Protein content of human LNCaP-abl prostate cancer cells carrying a control guide RNA [1-187 of 1875]

LNCaP-abl is a derivative of the LNCaP prostate cancer line that was selected for growth without androgen, modelling castration-resistant prostate cancer. These cells carried a non-targeting control guide RNA and are the reference for CRISPR editing of the SPSB1 3′ untranslated region, which changes how its transcript is polyadenylated. Whole-cell lysates were measured by label-free mass spectrometry and proteins ranked by spectral counts.

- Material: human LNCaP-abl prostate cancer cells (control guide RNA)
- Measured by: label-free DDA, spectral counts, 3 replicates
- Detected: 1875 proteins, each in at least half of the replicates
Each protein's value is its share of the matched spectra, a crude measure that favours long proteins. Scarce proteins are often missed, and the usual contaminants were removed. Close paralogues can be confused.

| rank | gene | protein name | abundance (%) |
| --- | --- | --- | --- |
| 1 | HSPA1B | Heat shock protein family A (Hsp70) member 1B | 0.83 |
| 2 | HSP90AA1 | Heat shock protein HSP 90-alpha | 0.73 |
| 3 | TUBB | Tubulin beta chain | 0.66 |
| 4 | ACTB | Actin, cytoplasmic 1 | 0.64 |
| 5 | VIM | Vimentin | 0.64 |
| 6 | PRKDC | DNA-dependent protein kinase catalytic subunit | 0.59 |
| 7 | HSPD1 | 60 kDa heat shock protein, mitochondrial | 0.49 |
| 8 | PARP1 | Poly [ADP-ribose] polymerase 1 | 0.49 |
| 9 | EEF2 | Elongation factor 2 | 0.46 |
| 10 | DYNC1H1 | Cytoplasmic dynein 1 heavy chain 1 | 0.41 |
| 11 | MYH9 | Myosin-9 | 0.4 |
| 12 | HNRNPM | Heterogeneous nuclear ribonucleoprotein M | 0.4 |
| 13 | PKM | Pyruvate kinase PKM | 0.4 |
| 14 | HSPA5 | Endoplasmic reticulum chaperone BiP | 0.39 |
| 15 | HSP90AB1 | Heat shock protein HSP 90-beta | 0.39 |
| 16 | HSPA9 | Stress-70 protein, mitochondrial | 0.38 |
| 17 | HNRNPU | Heterogeneous nuclear ribonucleoprotein U | 0.38 |
| 18 | NCL | Nucleolin | 0.37 |
| 19 | HSPA8 | Heat shock cognate 71 kDa protein | 0.37 |
| 20 | ENO1 | Alpha-enolase | 0.37 |
| 21 | GAPDH | Glyceraldehyde-3-phosphate dehydrogenase | 0.37 |
| 22 | HNRNPA2B1 | Heterogeneous nuclear ribonucleoproteins A2/B1 | 0.36 |
| 23 | CLTC | Clathrin heavy chain | 0.35 |
| 24 | H4C1 | Histone H4 | 0.34 |
| 25 | FLNA | Filamin-A | 0.34 |
| 26 | TUBA1B | Tubulin alpha-1B chain | 0.34 |
| 27 | DHX9 | ATP-dependent RNA helicase A | 0.33 |
| 28 | EEF1A1 | Eukaryotic translation elongation factor 1 alpha 1 | 0.32 |
| 29 | FASN | Fatty acid synthase | 0.31 |
| 30 | ALDOA | Fructose-bisphosphate aldolase A | 0.3 |
| 31 | EIF3A | Eukaryotic translation initiation factor 3 subunit A | 0.3 |
| 32 | LMNB1 | Lamin-B1 | 0.3 |
| 33 | RPS27A | Ubiquitin-ribosomal protein eS31 fusion protein | 0.3 |
| 34 | UBA1 | Ubiquitin-like modifier-activating enzyme 1 | 0.3 |
| 35 | STIP1 | Stress-induced-phosphoprotein 1 | 0.3 |
| 36 | HSPA4 | Heat shock 70 kDa protein 4 | 0.3 |
| 37 | HNRNPK | Heterogeneous nuclear ribonucleoprotein K | 0.3 |
| 38 | PGK1 | Phosphoglycerate kinase 1 | 0.29 |
| 39 | HNRNPA1 | Heterogeneous nuclear ribonucleoprotein A1 | 0.28 |
| 40 | CKB | Creatine kinase B-type | 0.27 |
| 41 | MTHFD1 | C-1-tetrahydrofolate synthase, cytoplasmic | 0.27 |
| 42 | DDX17 | RNA helicase | 0.27 |
| 43 | NPM1 | Nucleophosmin | 0.27 |
| 44 | XRCC5 | X-ray repair cross-complementing protein 5 | 0.26 |
| 45 | SFPQ | Splicing factor proline and glutamine rich | 0.26 |
| 46 | CCT3 | T-complex protein 1 subunit gamma | 0.26 |
| 47 | TPI1 | Triosephosphate isomerase | 0.26 |
| 48 | HSP90B1 | Endoplasmin | 0.25 |
| 49 | EPRS1 | Bifunctional glutamate/proline--tRNA ligase | 0.25 |
| 50 | CCT8 | T-complex protein 1 subunit theta | 0.25 |
| 51 | XRCC6 | X-ray repair cross-complementing protein 6 | 0.25 |
| 52 | HNRNPL | Heterogeneous nuclear ribonucleoprotein L | 0.24 |
| 53 | PRDX1 | Peroxiredoxin-1 | 0.24 |
| 54 | NONO | Non-POU domain-containing octamer-binding protein | 0.24 |
| 55 | ILF3 | Interleukin enhancer-binding factor 3 | 0.24 |
| 56 | RBMX | RNA-binding motif protein, X chromosome | 0.24 |
| 57 | CCT2 | T-complex protein 1 subunit beta | 0.24 |
| 58 | TKT | Transketolase | 0.24 |
| 59 | SPTAN1 | Spectrin alpha chain, non-erythrocytic 1 | 0.23 |
| 60 | HNRNPC | Heterogeneous nuclear ribonucleoprotein C | 0.23 |
| 61 | PABPC1 | Polyadenylate-binding protein 1 | 0.22 |
| 62 | TOP2A | DNA topoisomerase 2-alpha | 0.22 |
| 63 | ACLY | ATP-citrate synthase | 0.22 |
| 64 | CCT5 | T-complex protein 1 subunit epsilon | 0.22 |
| 65 | CCT4 | T-complex protein 1 subunit delta | 0.22 |
| 66 | LRPPRC | Leucine-rich PPR motif-containing protein, mitochondrial | 0.22 |
| 67 | ATP5F1B | ATP synthase F(1) complex subunit beta, mitochondrial | 0.22 |
| 68 | CCT7 | T-complex protein 1 subunit eta | 0.22 |
| 69 | HNRNPA3 | Heterogeneous nuclear ribonucleoprotein A3 | 0.22 |
| 70 | RPS3A | Small ribosomal subunit protein eS1 | 0.22 |
| 71 | P4HB | Protein disulfide-isomerase | 0.22 |
| 72 | MATR3 | Matrin-3 | 0.21 |
| 73 | PDIA4 | Protein disulfide-isomerase A4 | 0.21 |
| 74 | TCP1 | T-complex protein 1 subunit alpha | 0.21 |
| 75 | KHSRP | Far upstream element-binding protein 2 | 0.21 |
| 76 | PA2G4 | Proliferation-associated protein 2G4 | 0.21 |
| 77 | PDIA3 | Protein disulfide-isomerase | 0.21 |
| 78 | VCL | Vinculin | 0.2 |
| 79 | PPIA | Peptidyl-prolyl cis-trans isomerase A | 0.2 |
| 80 | EEF1G | Elongation factor 1-gamma | 0.2 |
| 81 | MDH2 | Malate dehydrogenase, mitochondrial | 0.2 |
| 82 | HMGB1 | High mobility group protein B1 | 0.2 |
| 83 | CAND1 | Cullin-associated NEDD8-dissociated protein 1 | 0.2 |
| 84 | TUFM | Elongation factor Tu, mitochondrial | 0.2 |
| 85 | PLS3 | Plastin-3 | 0.19 |
| 86 | PRPF8 | Pre-mRNA-processing-splicing factor 8 | 0.19 |
| 87 | SHMT2 | Serine hydroxymethyltransferase, mitochondrial | 0.19 |
| 88 | ATP5F1A | ATP synthase F(1) complex subunit alpha, mitochondrial | 0.19 |
| 89 | LDHB | L-lactate dehydrogenase B chain | 0.19 |
| 90 | EIF4A1 | Eukaryotic initiation factor 4A-I | 0.19 |
| 91 | IGF2BP1 | Insulin-like growth factor 2 mRNA-binding protein 1 | 0.19 |
| 92 | ACTN4 | Alpha-actinin-4 | 0.19 |
| 93 | HNRNPH1 | Heterogeneous nuclear ribonucleoprotein H1 | 0.19 |
| 94 | SUPT16H | FACT complex subunit SPT16 | 0.18 |
| 95 | KPNB1 | Importin subunit beta-1 | 0.18 |
| 96 | YWHAE | 14-3-3 protein epsilon | 0.18 |
| 97 | PTBP1 | Polypyrimidine tract-binding protein 1 | 0.18 |
| 98 | RPL4 | Large ribosomal subunit protein uL4 | 0.18 |
| 99 | TRIM28 | Transcription intermediary factor 1-beta | 0.18 |
| 100 | FKBP4 | Peptidyl-prolyl cis-trans isomerase FKBP4 | 0.18 |
| 101 | CCT6A | T-complex protein 1 subunit zeta | 0.18 |
| 102 | PHGDH | D-3-phosphoglycerate dehydrogenase | 0.18 |
| 103 | PGAM1 | Phosphoglycerate mutase 1 | 0.18 |
| 104 | SNRNP200 | U5 small nuclear ribonucleoprotein 200 kDa helicase | 0.18 |
| 105 | YARS1 | Tyrosine--tRNA ligase, cytoplasmic | 0.18 |
| 106 | RPS4X | Small ribosomal subunit protein eS4, X isoform | 0.18 |
| 107 | CFL1 | Cofilin-1 | 0.17 |
| 108 | RPS3 | Small ribosomal subunit protein uS3 | 0.17 |
| 109 | AARS1 | Alanine--tRNA ligase | 0.17 |
| 110 | PYGL | Glycogen phosphorylase, liver form | 0.17 |
| 111 | MSN | Moesin | 0.17 |
| 112 | RPL3 | Large ribosomal subunit protein uL3 | 0.17 |
| 113 | DDX39B | Spliceosome RNA helicase DDX39B | 0.17 |
| 114 | FLNC | Filamin-C | 0.17 |
| 115 | MYH10 | Myosin-10 | 0.17 |
| 116 | GANAB | Neutral alpha-glucosidase AB | 0.17 |
| 117 | LDHA | L-lactate dehydrogenase A chain | 0.16 |
| 118 | YWHAZ | 14-3-3 protein zeta/delta | 0.16 |
| 119 | HMGB2 | High mobility group protein B2 | 0.16 |
| 120 | RAN | GTP-binding nuclear protein Ran | 0.16 |
| 121 | H1-4 | Histone H1.4 | 0.16 |
| 122 | SYNCRIP | Synaptotagmin binding cytoplasmic RNA interacting protein | 0.16 |
| 123 | HNRNPD | Heterogeneous nuclear ribonucleoprotein D0 | 0.16 |
| 124 | RACK1 | Small ribosomal subunit protein RACK1 | 0.16 |
| 125 | RPL5 | Large ribosomal subunit protein uL18 | 0.16 |
| 126 | NME1-NME2 | Nucleoside diphosphate kinase | 0.16 |
| 127 | SPTBN1 | Spectrin beta chain, non-erythrocytic 1 | 0.16 |
| 128 | RPL7A | Large ribosomal subunit protein eL8 | 0.16 |
| 129 | LARS1 | Leucine--tRNA ligase, cytoplasmic | 0.16 |
| 130 | VCP | Transitional endoplasmic reticulum ATPase | 0.16 |
| 131 | DARS1 | Aspartate--tRNA ligase, cytoplasmic | 0.16 |
| 132 | HNRNPR | Heterogeneous nuclear ribonucleoprotein R | 0.16 |
| 133 | ANXA6 | Annexin A6 | 0.15 |
| 134 | IQGAP1 | Ras GTPase-activating-like protein IQGAP1 | 0.15 |
| 135 | PHB2 | Prohibitin-2 | 0.15 |
| 136 | GDI2 | Rab GDP dissociation inhibitor beta | 0.15 |
| 137 | FLNB | Filamin-B | 0.15 |
| 138 | LMNA | Prelamin-A/C | 0.15 |
| 139 | EZR | Ezrin | 0.15 |
| 140 | TCOF1 | Treacle protein | 0.15 |
| 141 | TRAP1 | Heat shock protein 75 kDa, mitochondrial | 0.15 |
| 142 | ANXA2 | Annexin A2 | 0.15 |
| 143 | ATIC | Bifunctional purine biosynthesis protein ATIC | 0.15 |
| 144 | PHB1 | Prohibitin 1 | 0.15 |
| 145 | TAGLN2 | Transgelin-2 | 0.15 |
| 146 | SRSF1 | Serine/arginine-rich splicing factor 1 | 0.15 |
| 147 | NAA15 | N-alpha-acetyltransferase 15, NatA auxiliary subunit | 0.14 |
| 148 | RPL7 | Large ribosomal subunit protein uL30 | 0.14 |
| 149 | ATP1A1 | Sodium/potassium-transporting ATPase subunit alpha-1 | 0.14 |
| 150 | SF3B1 | Splicing factor 3B subunit 1 | 0.14 |
| 151 | PCNA | Proliferating cell nuclear antigen | 0.14 |
| 152 | GARS1 | Glycine--tRNA ligase | 0.14 |
| 153 | H3C1 | Histone H3.1 | 0.14 |
| 154 | COPA | Coatomer subunit alpha | 0.14 |
| 155 | KRT8 | Keratin, type II cytoskeletal 8 | 0.14 |
| 156 | CALR | Calreticulin | 0.14 |
| 157 | RPS9 | Small ribosomal subunit protein uS4 | 0.14 |
| 158 | SMC3 | Structural maintenance of chromosomes protein 3 | 0.14 |
| 159 | DHX15 | ATP-dependent RNA helicase DHX15 | 0.14 |
| 160 | AHCY | Adenosylhomocysteinase | 0.14 |
| 161 | SSB | Lupus La protein | 0.14 |
| 162 | UCHL1 | Ubiquitin carboxyl-terminal hydrolase isozyme L1 | 0.14 |
| 163 | EIF5A | Eukaryotic translation initiation factor 5A | 0.14 |
| 164 | EIF4G1 | Eukaryotic translation initiation factor 4 gamma 1 | 0.14 |
| 165 | SMARCA5 | SWI/SNF-related matrix-associated actin-dependent regulator of chromatin subfamily A member 5 | 0.13 |
| 166 | TOP1 | DNA topoisomerase 1 | 0.13 |
| 167 | PRDX2 | Peroxiredoxin-2 | 0.13 |
| 168 | TMPO | Lamina-associated polypeptide 2, isoforms beta/gamma | 0.13 |
| 169 | HSPE1 | 10 kDa heat shock protein, mitochondrial | 0.13 |
| 170 | IARS1 | Isoleucine--tRNA ligase, cytoplasmic | 0.13 |
| 171 | SF3B2 | Splicing factor 3B subunit 2 | 0.13 |
| 172 | VDAC2 | Non-selective voltage-gated ion channel VDAC2 | 0.13 |
| 173 | GPI | Glucose-6-phosphate isomerase | 0.13 |
| 174 | CSE1L | Exportin-2 | 0.13 |
| 175 | SLC25A6 | ADP/ATP translocase 3 | 0.13 |
| 176 | CKAP5 | Cytoskeleton-associated protein 5 | 0.13 |
| 177 | RUVBL2 | RuvB-like 2 | 0.13 |
| 178 | RCC2 | Protein RCC2 | 0.13 |
| 179 | IMMT | MICOS complex subunit MIC60 | 0.13 |
| 180 | SSRP1 | FACT complex subunit SSRP1 | 0.13 |
| 181 | SMC1A | Structural maintenance of chromosomes protein 1A | 0.13 |
| 182 | GOT2 | Aspartate aminotransferase, mitochondrial | 0.13 |
| 183 | MYBBP1A | Myb-binding protein 1A | 0.13 |
| 184 | RPL6 | Large ribosomal subunit protein eL6 | 0.13 |
| 185 | CANX | Calnexin | 0.13 |
| 186 | RPL13 | Large ribosomal subunit protein eL13 | 0.13 |
| 187 | MCM3 | DNA replication licensing factor MCM3 | 0.13 |

Heat shock proteins, tubulin, actin and hnRNPs dominate the top of the list. Fatty acid synthase (FASN) and creatine kinase B (CKB) are among the more abundant proteins, both typical of androgen-receptor-driven prostate cancer cells.